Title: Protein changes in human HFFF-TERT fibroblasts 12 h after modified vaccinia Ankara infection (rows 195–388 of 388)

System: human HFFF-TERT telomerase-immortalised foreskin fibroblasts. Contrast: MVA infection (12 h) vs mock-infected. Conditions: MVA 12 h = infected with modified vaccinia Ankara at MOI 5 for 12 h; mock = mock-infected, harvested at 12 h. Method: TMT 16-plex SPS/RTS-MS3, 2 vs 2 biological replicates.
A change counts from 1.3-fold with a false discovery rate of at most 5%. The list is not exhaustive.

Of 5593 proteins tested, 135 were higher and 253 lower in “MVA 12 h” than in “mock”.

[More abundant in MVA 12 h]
OPG048 (Ribonucleoside-diphosphate reductase small chain) from Vaccinia virus: 8.4×; RPO132 (DNA-directed RNA polymerase 133 kDa polypeptide) from Vaccinia virus: 8.4×; MVA025 (DNA nicking-joining enzyme) from Vaccinia virus: 8.4×; MVA143 (Putative 30.8k protein) from Vaccinia virus: 8.2×; MVA156 (Putative 8.8k protein) from Vaccinia virus: 8.1×; OPG056 (Protein OPG056) from Vaccinia virus: 8×; MVA148 (Putative 29.8k protein) from Vaccinia virus: 7.9×; MVA186R (Ankyrin repeat protein B18) from Vaccinia virus: 7.8×; MVA088 (DNA-directed RNA polymerase subunit) from Vaccinia virus: 7.5×; OPG127 (Viral late gene transcription factor 3) from Vaccinia virus: 7.3×; MVA057 (Sulfhydryl oxidase) from Vaccinia virus: 7×; OPG046 (Deoxyuridine 5'-triphosphate nucleotidohydrolase) from Vaccinia virus: 6.7×; MVA049 (Putative 85.9k protein) from Vaccinia virus: 6.6×; OPG050 (Protein OPG050) from Vaccinia virus: 6.4×; MVA046 (Protein F16) from Vaccinia virus: 6.3×; OPG102 (Cap-specific mRNA (nucleoside-2'-O-)-methyltransferase) from Vaccinia virus: 6.3×; OPG198 (Pseudokinase OPG198) from Vaccinia virus: 5.9×; TMK (Thymidylate kinase) from Vaccinia virus: 5.3×; OPG115 (Core protein OPG115) from Vaccinia virus: 4.6×; ACAM3000_MVA_059 (CPXV078 protein) from Vaccinia virus: 4.6×; MVA147 (EEV membrane protein) from Vaccinia virus: 4.4×; ACAM3000_MVA_052 (Protein E5) from Vaccinia virus: 4×; MVA019 (Putative 18.2k protein) from Vaccinia virus: 3.7×; IFI44 (Interferon-induced protein 44) from Homo sapiens: 2.7×; OASL (2'-5'-oligoadenylate synthase-like protein) from Homo sapiens: 2.3×; IFIT2 (Interferon-induced protein with tetratricopeptide repeats 2) from Homo sapiens: 2.1×.
IFIT3 (Interferon-induced protein with tetratricopeptide repeats 3) from Homo sapiens: 1.7×; CLEC3B (Tetranectin) from Homo sapiens: 1.7×; JUN (Transcription factor Jun) from Homo sapiens: 1.7×; OPG019 (Pro-vaccinia growth factor) from Vaccinia virus: 1.6×; HABP4 (Intracellular hyaluronan-binding protein 4) from Homo sapiens: 1.6×; IFIT1 (Antiviral innate immune response effector IFIT1) from Homo sapiens: 1.5×; SLC8A1 (Sodium/calcium exchanger 1) from Homo sapiens: 1.5×; PTGS2 (Prostaglandin G/H synthase 2) from Homo sapiens: 1.5×; H1-4 (Histone H1.4) from Homo sapiens: 1.4×; ANLN (Anillin) from Homo sapiens: 1.4×; GYG1 (Glycogenin-1) from Homo sapiens: 1.3×; NCAPD3 (Condensin-2 complex subunit D3) from Homo sapiens: 1.3×.

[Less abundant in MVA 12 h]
COL6A1: 2.1×; COL6A2: 2.1×; CTSK: 2.1×; TRPC4: 2×; RPL7L1: 2×; ALPK2: 2×; COL11A1: 2×; AMOTL2: 2×.
DDX27: 2×; FUCA2: 2×; SDF4: 2×; MORF4L2: 2×; SQLE: 2×; LRIG2: 2×; USP33: 2×; CEBPB: 2×.
SLIT2: 2×; SEMA3C: 1.9×; IRF2BP2: 1.9×; PHF19: 1.9×; TSEN34: 1.9×; ARSK: 1.9×; MMP14: 1.9×; RABAC1: 1.9×.
RPF1: 1.9×; COL6A3: 1.9×; KNOP1: 1.9×; KLHDC2: 1.9×; POLR2A: 1.9×; GLE1: 1.9×; SMPD1: 1.9×; SERPINB7: 1.8×.
POLR2L: 1.8×; CEP63: 1.8×; PHYH: 1.8×; CTSB: 1.8×; PLD3: 1.8×; ZFP36L2: 1.8×; NUP88: 1.8×; LOXL2: 1.8×.
MRTFA: 1.8×; FBLN1: 1.8×; TMEM109: 1.8×; FNDC3B: 1.8×; LGMN: 1.8×; FLT1: 1.8×; XIAP: 1.8×; LTBP1: 1.8×.
RTF2: 1.8×; PTCD1: 1.8×; RND3: 1.8×; GLRX2: 1.7×; MFGE8: 1.7×; POLRMT: 1.7×; TAF6: 1.7×; OS9: 1.7×.
YTHDF2: 1.7×; USP1: 1.7×; C1orf198: 1.7×; ADAMTS1: 1.7×; BICC1: 1.7×; SERPINE2: 1.7×; NUP214: 1.7×; CCDC71L: 1.7×.
PHC2: 1.7×; ZNFX1: 1.7×; CD248: 1.7×; PCNT: 1.6×; PPIL2: 1.6×; ZNF845: 1.6×; CLN5: 1.6×; CPXM2: 1.6×.
FCGRT: 1.6×; CYP27A1: 1.6×; PLA2G15: 1.6×; GREM1: 1.6×; MAD2L1BP: 1.6×; FST: 1.6×; PRSS23: 1.6×; HDAC5: 1.6×.
RELB: 1.6×; UBXN6: 1.6×; PSAP: 1.6×; FKBP8: 1.6×; POMP: 1.6×; SURF6: 1.6×; LRP1: 1.6×; NOP9: 1.6×.
LIPA: 1.6×; MIS18BP1: 1.6×; SFRP1: 1.5×; HMOX1: 1.5×; BCAR3: 1.5×; CUEDC2: 1.5×; DDX56: 1.5×; HMGCS1: 1.5×.
GLT8D1: 1.5×; MXRA5: 1.5×; LAMC1: 1.5×; SCAF8: 1.5×; CXCL12: 1.5×; ADAM9: 1.5×; RBM5: 1.5×; MKRN2: 1.5×.
TRAF5: 1.5×; ZYG11B: 1.5×; RNF114: 1.5×; NUP188: 1.5×; PDZRN3: 1.4×; GOLIM4: 1.4×; SETX: 1.4×; NOSIP: 1.4×.
SEL1L: 1.4×; PLBD2: 1.4×; FASTKD2: 1.4×; MMUT: 1.4×; ANKHD1: 1.4×; USP11: 1.4×; P4HA2: 1.4×; KIAA0319L: 1.4×.
FTSJ3: 1.4×; MET: 1.4×; CEP250: 1.4×; PARP14: 1.4×; PAK1IP1: 1.4×; POLR2B: 1.4×; YBX3: 1.4×; PES1: 1.4×.
RXRB: 1.4×; RAVER1: 1.4×; NPC2: 1.4×; DCAF8: 1.4×; DPYD: 1.4×; UTP11: 1.4×; YME1L1: 1.4×; GNL3: 1.4×.
ARMCX1: 1.4×; DHRS1: 1.4×; CYP51A1: 1.4×; KIF20B: 1.4×; MTR: 1.3×; TSC2: 1.3×; PTPN13: 1.3×; STAT2: 1.3×.
PI4K2B: 1.3×; IK: 1.3×; ARMC9: 1.3×; DLGAP4: 1.3×; SPATS2L: 1.3×; UBC: 1.3×; GRSF1: 1.3×; CD109: 1.3×.
OAT: 1.3×; CGGBP1: 1.3×; HPS3: 1.3×; KANK2: 1.3×.